== tpx (Thiol peroxidase) in Pseudomonas aeruginosa [P57668] ==

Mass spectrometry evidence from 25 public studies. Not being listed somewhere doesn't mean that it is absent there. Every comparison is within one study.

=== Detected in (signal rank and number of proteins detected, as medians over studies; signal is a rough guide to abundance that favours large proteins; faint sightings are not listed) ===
- pellicle biofilm: no. 110 of 1800 (1 study)
- cultured cells: no. 190 of 2300 (19 studies, middle half 140 to 230)
- intracellular in epithelial cells (Pseudomonas aeruginosa with Homo sapiens): no. 420 of 4200 (1 study)
- cultured cells (Pseudomonas aeruginosa with Pseudomonas phage phiKZ): no. 600 of 3000 (2 studies, 440 to 770)
- cultured cells (Pseudomonas aeruginosa with Pseudomonas phage WCHPA-P1): no. 1300 of 3400 (1 study)

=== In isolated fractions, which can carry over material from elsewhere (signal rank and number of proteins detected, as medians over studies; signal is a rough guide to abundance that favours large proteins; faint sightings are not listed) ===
- cultured cells, soluble fraction: no. 110 of 2200 (1 study)
- cultured cells, membranes: no. 270 of 3600 (1 study)
- cultured cells, extracellular vesicles: no. 300 of 1800 (1 study)

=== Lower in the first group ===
- Pseudomonas aeruginosa PA14 cultures | SsoPox W263I lactonase vs inactive SsoPox 5A8 | 2.4x (n=4)
- Pseudomonas aeruginosa PA14 cultures | SsoPox W263I plus GcL lactonases vs inactive SsoPox 5A8 | 2.1x (n=4)
- Pseudomonas aeruginosa cultured in LB medium to early stationary phase | oxaborole-resistant mutant 7 vs wild type | 2.5x (n=4)
- Pseudomonas aeruginosa UCBPP-PA14 cells in MOPS minimal medium | nutrient-replete growth vs 48 h nitrogen starvation | 1.8x (n=4)